== Rosiglitazone versus vehicle for 4 days in human SGBS adipocytes ==

Rosiglitazone is a thiazolidinedione drug that strongly activates PPARγ, the nuclear receptor that drives fat cell differentiation and lipid storage. Differentiated human SGBS adipocytes were treated with rosiglitazone or DMSO vehicle for 4 days. Rosiglitazone served as a reference PPARγ agonist in a study of bisphenols.

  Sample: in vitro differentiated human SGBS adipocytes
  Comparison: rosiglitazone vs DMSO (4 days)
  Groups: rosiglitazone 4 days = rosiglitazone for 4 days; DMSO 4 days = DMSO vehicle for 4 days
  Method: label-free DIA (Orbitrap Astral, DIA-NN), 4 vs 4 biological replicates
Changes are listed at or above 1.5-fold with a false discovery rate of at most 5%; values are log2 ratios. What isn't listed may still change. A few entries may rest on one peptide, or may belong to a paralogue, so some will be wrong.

Of 8201 proteins compared, 196 were higher and 166 lower in “rosiglitazone 4 days” than in “DMSO 4 days”.

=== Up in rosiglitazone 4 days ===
gene	protein_id	log2_fold_change	replicates_agreeing	q
IFI6	P09912	+4.2	4/4	0.006
PCK1	P35558	+3.5	4/4	3e-06
OASL	Q15646	+3.2	4/4	2e-05
RAB19	A4D1S5	+3.0	4/4	0.0001
PDK4	Q16654	+2.5	4/4	0.0005
IL1B	P01584	+2.5	4/4	0.0009
ANGPTL4	Q9BY76	+2.5	4/4	0.0008
OAS1	P00973	+2.4	4/4	0.0004
FAR2	Q96K12	+2.3	4/4	0.0004
PLIN5	Q00G26	+2.2	4/4	0.001
PKP2	Q99959	+2.2	4/4	0.0007
SV2A	Q7L0J3	+2.2	4/4	0.03
PDZD2	O15018	+2.1	4/4	0.0008
KLHL31	Q9H511	+2.0	4/4	0.03
LPL	P06858	+2.0	4/4	0.03
RNF125	Q96EQ8	+2.0	4/4	0.04
AKAP1	Q92667	+1.9	4/4	2e-05
MAGED4	Q96JG8	+1.8	4/4	0.007
GPAT3	Q53EU6	+1.8	4/4	0.005
MCRIP2	Q9BUT9	+1.8	4/4	0.01
APOL6	Q9BWW8	+1.8	4/4	0.007
SGK2	Q9HBY8	+1.8	4/4	0.01
MYZAP	P0CAP1	+1.8	4/4	0.004
GARRE1	O15063	+1.7	4/4	0.002
NXPH4	O95158	+1.7	4/4	0.001
SLC7A10	Q9NS82	+1.7	3/3	0.05
KLHL25	Q9H0H3	+1.7	4/4	0.01
ADIPOQ	Q15848	+1.7	4/4	0.0001
RAB20	Q9NX57	+1.6	4/4	0.001
STON1	Q9Y6Q2	+1.6	4/4	0.04
PDE1B	Q01064	+1.5	4/4	0.0009
MRAP	Q8TCY5	+1.5	4/4	0.004
MMD	Q15546	+1.5	4/4	0.01
PALMD	Q9NP74	+1.5	4/4	0.007
CHCHD10	Q8WYQ3	+1.4	4/4	0.04
STX11	O75558	+1.4	4/4	0.03
SLC25A33	Q9BSK2	+1.4	4/4	0.004
ADAM12	O43184	+1.4	4/4	0.004
ITIH5	Q86UX2	+1.4	4/4	0.0008
SLC22A3	O75751	+1.4	4/4	0.005
BBOX1	O75936	+1.4	4/4	0.03
TRABD2A	Q86V40	+1.4	4/4	0.005
ACSL4	O60488	+1.4	4/4	0.007
ST3GAL4	Q11206	+1.4	4/4	0.002
SLC4A4	Q9Y6R1	+1.4	4/4	0.005
ADAMTS12	P58397	+1.4	4/4	0.003
SRCIN1	Q9C0H9	+1.4	4/4	0.01
SLC27A3	Q5K4L6	+1.4	4/4	0.002
BHMT2	Q9H2M3	+1.3	4/4	0.01
CD14	P08571	+1.3	4/4	0.003
SPON1	Q9HCB6	+1.3	4/4	0.004
TLE1	Q04724	+1.3	4/4	0.002
RBM24	Q9BX46	+1.3	4/4	0.01
HCAR3	P49019	+1.3	4/4	0.009
SLC22A5	O76082	+1.3	4/4	0.03
KCNB1	Q14721	+1.3	4/4	0.006
DDO	Q99489	+1.3	4/4	0.04
HEPACAM	Q14CZ8	+1.3	4/4	0.04
PREX1	Q8TCU6	+1.2	4/4	0.006
SPRY1	O43609	+1.2	4/4	0.005
NAV1	Q8NEY1	+1.2	4/4	7e-05
PFKFB3	Q16875	+1.2	4/4	0.01
TRAF3IP2	O43734	+1.2	4/4	0.03
ELMOD3	Q96FG2	+1.2	4/4	0.01
RSC1A1	Q92681	+1.2	4/4	0.02
CEBPA	P49715	+1.2	4/4	0.003
SPAG1	Q07617	+1.2	4/4	0.002
SCAMP5	Q8TAC9	+1.2	4/4	0.02
BSCL2	Q96G97	+1.2	4/4	0.0008
TRHDE	Q9UKU6	+1.1	4/4	0.007
PLA2R1	Q13018	+1.1	4/4	0.003
GHR	P10912	+1.1	4/4	0.03
NR1H3	Q13133	+1.1	4/4	0.008
SLC19A1	P41440	+1.1	4/4	0.003
PECAM1	P16284	+1.1	4/4	0.02
ABITRAM	Q9NX38	+1.1	4/4	0.01
FZD4	Q9ULV1	+1.1	4/4	0.03
CNST	Q6PJW8	+1.1	4/4	0.02
ARHGAP32	A7KAX9	+1.1	4/4	0.04
THYN1	Q9P016	+1.1	4/4	0.003
SLC19A3	Q9BZV2	+1.1	4/4	0.03
ELOF1	P60002	+1.1	4/4	0.03
TACC2	O95359	+1.1	4/4	0.003
PRKAR2B	P31323	+1.0	4/4	0.002
TXLNG	Q9NUQ3	+1.0	4/4	0.002
CCDC85B	Q15834	+1.0	4/4	0.01
PLAAT3	P53816	+1.0	4/4	0.003
TMEM268	Q5VZI3	+1.0	4/4	0.01
CLUH	O75153	+1.0	4/4	0.02
NOCT	Q9UK39	+1.0	4/4	0.004
ANK3	Q12955	+1.0	4/4	0.02
FGR	P09769	+1.0	4/4	0.02
CPT1B	Q92523	+1.0	4/4	0.0008
CASP7	P55210	+1.0	4/4	0.004
SVIL	O95425	+1.0	4/4	0.006
PLTP	P55058	+1.0	4/4	0.01
NT5DC3	Q86UY8	+1.0	4/4	0.0008
HCAR2	Q8TDS4	+0.9	4/4	0.03
AMBRA1	Q9C0C7	+0.9	4/4	0.02
PRKCD	Q05655	+0.9	4/4	0.005
LRRN4CL	Q8ND94	+0.9	4/4	0.03
PLIN4	Q96Q06	+0.9	4/4	0.001
ALAS1	P13196	+0.9	4/4	0.03
HMGN5	P82970	+0.9	4/4	0.005
KANK1	Q14678	+0.9	4/4	0.006
AP3S2	P59780	+0.9	4/4	0.02
LIAS	O43766	+0.9	4/4	0.04
PPIP5K1	Q6PFW1	+0.9	4/4	0.001
DOCK11	Q5JSL3	+0.9	4/4	0.0003
PDE3B	Q13370	+0.9	4/4	0.04
ACOX1	Q15067	+0.9	4/4	0.04
DGKQ	P52824	+0.9	4/4	0.002
UBXN1	Q04323	+0.9	4/4	0.004
ACO1	P21399	+0.9	4/4	0.006
DUS1L	Q6P1R4	+0.9	4/4	0.02
DPYSL4	O14531	+0.9	4/4	0.01
PIK3CA	P42336	+0.9	4/4	0.001
NID1	P14543	+0.9	4/4	0.002
FLVCR2	Q9UPI3	+0.9	4/4	0.02
MKNK2	Q9HBH9	+0.9	4/4	0.03
EFNB1	P98172	+0.9	4/4	0.007
FAR1	Q8WVX9	+0.9	4/4	0.02
DHPS	P49366	+0.9	4/4	0.007
HNRNPC	P07910	+0.8	4/4	0.04
GPT2	Q8TD30	+0.8	4/4	0.005
DHDDS	Q86SQ9	+0.8	4/4	0.01
GSTA2/GSTA1	P09210	+0.8	4/4	0.03
STN1	Q9H668	+0.8	4/4	0.05
ABHD6	Q9BV23	+0.8	4/4	0.005
ARHGEF6	Q15052	+0.8	4/4	0.002
FLVCR1	Q9Y5Y0	+0.8	4/4	0.04
OGFR	Q9NZT2	+0.8	4/4	0.003
DUS2	Q9NX74	+0.8	4/4	0.004
MMP15	P51511	+0.8	4/4	0.01
PDP2	Q9P2J9	+0.8	4/4	0.03
SECISBP2L	Q93073	+0.8	4/4	0.03
ILRUN	Q9H6K1	+0.8	4/4	0.03
ARHGAP31	Q2M1Z3	+0.8	4/4	0.006
GLRX2	Q9NS18	+0.8	4/4	0.03
SHB	Q15464	+0.8	4/4	0.03
AQP7	O14520	+0.8	4/4	0.02
ITGA6	P23229	+0.7	4/4	0.04
BLTP3A	Q6BDS2	+0.7	4/4	0.009
STAU1	O95793	+0.7	4/4	0.02
AIFM2	Q9BRQ8	+0.7	4/4	0.01
DDHD2	O94830	+0.7	4/4	0.002
MRPS11	P82912	+0.7	4/4	0.009
TANC2	Q9HCD6	+0.7	4/4	0.005
CDK5RAP1	Q96SZ6	+0.7	4/4	0.02
MTERF2	Q49AM1	+0.7	4/4	0.05
NAMPT	P43490	+0.7	4/4	0.003
MAPK11	Q15759	+0.7	4/4	0.03
CSAD	Q9Y600	+0.7	4/4	0.04
ILVBL	A1L0T0	+0.7	4/4	0.003
PIK3R2	O00459	+0.7	4/4	0.002
ISCA1	Q9BUE6	+0.7	4/4	0.004
MVB12B	Q9H7P6	+0.7	4/4	0.02
PEX3	P56589	+0.7	4/4	0.01
RDH10	Q8IZV5	+0.7	4/4	0.04
NCOA4	Q13772	+0.7	4/4	0.01
PDE8A	O60658	+0.7	4/4	0.04
ACBD5	Q5T8D3	+0.7	4/4	0.03
LIPE	Q05469	+0.7	4/4	0.01
FBXO9	Q9UK97	+0.6	4/4	0.01
NUS1	Q96E22	+0.6	4/4	0.03
PEX13	Q92968	+0.6	4/4	0.02
DDX28	Q9NUL7	+0.6	4/4	0.005
TYSND1	Q2T9J0	+0.6	4/4	0.05
THEMIS2	Q5TEJ8	+0.6	4/4	0.03
USP25	Q9UHP3	+0.6	4/4	0.005
GYG2	O15488	+0.6	4/4	0.02
CNTFR	P26992	+0.6	4/4	0.04
PPP1CC	P36873	+0.6	4/4	0.05
ZYG11B	Q9C0D3	+0.6	4/4	0.02
MYEF2	Q9P2K5	+0.6	4/4	0.02
PTBP3	O95758	+0.6	4/4	0.005
BCAR3	O75815	+0.6	4/4	0.004
WDR3	Q9UNX4	+0.6	4/4	0.03
LACTB2	Q53H82	+0.6	4/4	0.05
TMEM230	Q96A57	+0.6	4/4	0.005
BPNT2	Q9NX62	+0.6	4/4	0.04
DICER1	Q9UPY3	+0.6	4/4	0.02
IBTK	Q9P2D0	+0.6	4/4	0.02
STYX	Q8WUJ0	+0.6	4/4	0.03
STOML1	Q9UBI4	+0.6	4/4	0.04
CYP51A1	Q16850	+0.6	4/4	0.05
ITM2B	Q9Y287	+0.6	4/4	0.03
RAB2B	Q8WUD1	+0.6	4/4	0.008
TXNDC11	Q6PKC3	+0.6	4/4	0.04
SON	P18583	+0.6	4/4	0.01
TARBP2	Q15633	+0.6	4/4	0.02
PPP1R3D	O95685	+0.6	4/4	0.01
LARP4	Q71RC2	+0.6	4/4	0.03
GFPT1	Q06210	+0.6	4/4	0.03
DNAJC30	Q96LL9	+0.6	4/4	0.01
CIAO3	Q9H6Q4	+0.6	4/4	0.01

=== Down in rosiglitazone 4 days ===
symbol	protein_id	log2_fold_change	replicates_agreeing	q
CLU	P10909	-2.3	4/4	0.001
ATP1A2	P50993	-2.1	4/4	0.001
SNCG	O76070	-1.8	4/4	0.003
TIMP4	Q99727	-1.7	4/4	0.01
LAMB3	Q13751	-1.6	4/4	0.02
SEL1L3	Q68CR1	-1.6	3/3	0.04
DBN1	Q16643	-1.6	4/4	0.01
RELL1	Q8IUW5	-1.5	4/4	0.008
SYNC	Q9H7C4	-1.5	4/4	0.005
OLFML3	Q9NRN5	-1.5	4/4	0.05
ZBTB47	Q9UFB7	-1.5	3/3	0.03
PPL	O60437	-1.5	4/4	0.01
KCT2	Q8NC54	-1.4	4/4	0.004
ASIC1	P78348	-1.4	2/2	0.05
LYNX1	P0DP58	-1.3	4/4	0.04
CD59	P13987	-1.3	4/4	0.04
EPS8L2	Q9H6S3	-1.3	4/4	0.0004
DHX58	Q96C10	-1.3	4/4	0.03
CNTNAP1	P78357	-1.3	4/4	0.0005
PDZRN3	Q9UPQ7	-1.3	3/3	0.01
PLXND1	Q9Y4D7	-1.3	4/4	0.003
COL15A1	P39059	-1.2	4/4	0.004
CRYAB	P02511	-1.2	4/4	0.0008
GASK1B	Q6UWH4	-1.2	4/4	0.001
DYSF	O75923	-1.2	4/4	0.007
COL3A1	P02461	-1.2	4/4	0.0007
CYP1B1	Q16678	-1.2	4/4	0.02
SETD7	Q8WTS6	-1.2	4/4	0.03
SPON2	Q9BUD6	-1.2	4/4	0.04
CYRIA	Q9H0Q0	-1.2	4/4	0.04
NID2	Q14112	-1.1	4/4	0.0008
ACSL6	Q9UKU0	-1.1	4/4	0.01
ROR2	Q01974	-1.1	4/4	0.04
AFAP1L1	Q8TED9	-1.1	4/4	0.03
ABCA6	Q8N139	-1.1	4/4	0.001
CD200	P41217	-1.1	3/3	0.02
ABLIM3	O94929	-1.1	4/4	0.0008
DSE	Q9UL01	-1.1	4/4	0.001
CA12	O43570	-1.1	4/4	0.007
WLS	Q5T9L3	-1.1	4/4	0.002
CYP27A1	Q02318	-1.0	4/4	0.03
FAM114A1	Q8IWE2	-1.0	4/4	0.03
PAPPA	Q13219	-1.0	4/4	0.03
STEAP3	Q658P3	-1.0	4/4	0.03
PTX3	P26022	-1.0	4/4	0.04
SH3PXD2B	A1X283	-1.0	4/4	0.001
ACBD6	Q9BR61	-1.0	4/4	0.04
CYGB	Q8WWM9	-1.0	4/4	0.008
PRODH	O43272	-1.0	4/4	0.03
MXRA8	Q9BRK3	-1.0	4/4	0.04
CAMKK1	Q8N5S9	-1.0	4/4	0.05
STXBP6	Q8NFX7	-1.0	4/4	0.006
ADCY9	O60503	-1.0	4/4	0.04
LURAP1L	Q8IV03	-1.0	2/2	0.04
CD58	P19256	-1.0	4/4	0.01
MCM5	P33992	-1.0	4/4	0.03
MFAP4	P55083	-0.9	4/4	0.04
TTC7A	Q9ULT0	-0.9	4/4	0.005
STX3	Q13277	-0.9	4/4	0.02
DAB2	P98082	-0.9	4/4	0.0008
OSBPL5	Q9H0X9	-0.9	4/4	0.01
UBE2R2	Q712K3	-0.9	4/4	0.03
TNS2	Q63HR2	-0.9	4/4	0.006
BMPER	Q8N8U9	-0.9	4/4	0.03
LUM	P51884	-0.9	4/4	0.006
SLC2A1	P11166	-0.9	4/4	0.03
RRM1	P23921	-0.9	4/4	0.009
TRIOBP	Q9H2D6	-0.9	4/4	0.001
TTYH3	Q9C0H2	-0.9	4/4	0.006
FHOD1	Q9Y613	-0.9	4/4	0.01
UPP1	Q16831	-0.9	4/4	0.003
ENG	P17813	-0.9	4/4	0.01
TOM1	O60784	-0.9	4/4	0.02
H2AC21	Q8IUE6	-0.9	3/3	0.05
AHNAK	Q09666	-0.9	4/4	0.01
STARD10	Q9Y365	-0.9	4/4	0.04
LPIN1	Q14693	-0.9	4/4	0.005
C1S	P09871	-0.9	4/4	0.007
TIMP1	P01033	-0.9	4/4	0.05
RGPD4	Q7Z3J3	-0.9	4/4	0.03
ERBB2	P04626	-0.9	4/4	0.009
SLFN5	Q08AF3	-0.9	4/4	0.009
TCTN1	Q2MV58	-0.8	4/4	0.02
NDRG3	Q9UGV2	-0.8	4/4	0.03
IFT70A	Q86WT1	-0.8	4/4	0.03
PLXNA3	P51805	-0.8	4/4	0.03
LAMA2	P24043	-0.8	4/4	0.04
SYBU	Q9NX95	-0.8	4/4	0.04
MICALL2	Q8IY33	-0.8	4/4	0.006
MCM3	P25205	-0.8	4/4	0.01
PLD2	O14939	-0.8	4/4	0.05
SIDT2	Q8NBJ9	-0.8	4/4	0.02
NUDT4B	A0A024RBG1	-0.8	4/4	0.05
TNFAIP2	Q03169	-0.8	4/4	0.002
ATP1A1	P05023	-0.8	4/4	0.001
DPT	Q07507	-0.8	4/4	0.02
MAN1A1	P33908	-0.8	4/4	0.03
MRC2	Q9UBG0	-0.8	4/4	0.009
C1QTNF5	Q9BXJ0	-0.8	4/4	0.04
STARD13	Q9Y3M8	-0.8	4/4	0.04
ERF	P50548	-0.8	4/4	0.04
NHERF1	O14745	-0.8	4/4	0.01
PLSCR3	Q9NRY6	-0.8	4/4	0.03
LOX	P28300	-0.8	4/4	0.003
LIN7A	O14910	-0.7	4/4	0.03
TMED1	Q13445	-0.7	4/4	0.02
EPB41L1	Q9H4G0	-0.7	4/4	0.02
FBLN2	P98095	-0.7	4/4	0.006
HSPB1	P04792	-0.7	4/4	0.02
RAB31	Q13636	-0.7	4/4	0.04
SMAD3	P84022	-0.7	4/4	0.04
RIPOR1	Q6ZS17	-0.7	4/4	0.003
BCL6	P41182	-0.7	4/4	0.02
KIAA1217	Q5T5P2	-0.7	4/4	0.04
ARHGEF17	Q96PE2	-0.7	4/4	0.001
MRGPRF	Q96AM1	-0.7	4/4	0.01
DNASE1L1	P49184	-0.7	4/4	0.03
LPCAT4	Q643R3	-0.7	4/4	0.05
PLIN3	O60664	-0.7	4/4	0.03
FN1	P02751	-0.7	4/4	0.004
PRXL2C	Q7RTV5	-0.7	4/4	0.04
NFATC1	O95644	-0.7	3/3	0.02
PPP2R1B	P30154	-0.7	4/4	0.002
SRGAP1	Q7Z6B7	-0.7	4/4	0.009
NPR2	P20594	-0.7	4/4	0.01
IRAK3	Q9Y616	-0.7	4/4	0.01
CD82	P27701	-0.7	4/4	0.02
GPC6	Q9Y625	-0.7	4/4	0.009
GIPC1	O14908	-0.7	4/4	0.004
ABCC1	P33527	-0.7	4/4	0.02
CTHRC1	Q96CG8	-0.7	4/4	0.04
UBE2H	P62256	-0.7	4/4	0.01
GAS6	Q14393	-0.7	4/4	0.04
LRIG1	Q96JA1	-0.7	4/4	0.004
CES1P1	Q9UKY3	-0.7	4/4	0.01
AGFG2	O95081	-0.7	4/4	0.04
DIAPH2	O60879	-0.7	4/4	0.002
DUSP14	O95147	-0.7	4/4	0.05
HDGFL2	Q7Z4V5	-0.7	4/4	0.007
ARHGEF10	O15013	-0.6	4/4	0.04
PPP1R18	Q6NYC8	-0.6	4/4	0.01
PAPSS2	O95340	-0.6	4/4	0.03
CD9	P21926	-0.6	4/4	0.04
TRIM22	Q8IYM9	-0.6	4/4	0.04
FAS	P25445	-0.6	4/4	0.05
PRKD1	Q15139	-0.6	4/4	0.05
IFITM3	Q01628	-0.6	4/4	0.02
MCM2	P49736	-0.6	4/4	0.04
SNX29	Q8TEQ0	-0.6	4/4	0.01
AMOTL2	Q9Y2J4	-0.6	4/4	0.02
LAMB2	P55268	-0.6	4/4	0.008
LPCAT1	Q8NF37	-0.6	4/4	0.05
DVL1	O14640	-0.6	4/4	0.03
PXK	Q7Z7A4	-0.6	4/4	0.005
MAP2K6	P52564	-0.6	4/4	0.03
CBR3	O75828	-0.6	4/4	0.007
PHLDB1	Q86UU1	-0.6	4/4	0.004
ABCA8	O94911	-0.6	4/4	0.01
PANX1	Q96RD7	-0.6	4/4	0.02
CLIC1	O00299	-0.6	4/4	0.03
SLC12A2	P55011	-0.6	4/4	0.03
KCTD12	Q96CX2	-0.6	4/4	0.03
PLPP3	O14495	-0.6	4/4	0.03
ANTXR2	P58335	-0.6	4/4	0.007
MMP14	P50281	-0.6	4/4	0.009
H1-4	P10412	-0.6	4/4	0.02

Well-known PPARγ target proteins rise, including PCK1, PDK4, ANGPTL4, LPL, PLIN5, GPAT3 and CPT1B, reflecting increased glyceroneogenesis, fatty acid uptake and oxidation. Interferon-inducible proteins IFI6, OASL and OAS1 also increase. Extracellular matrix proteins such as COL3A1, COL15A1 and lumican decrease.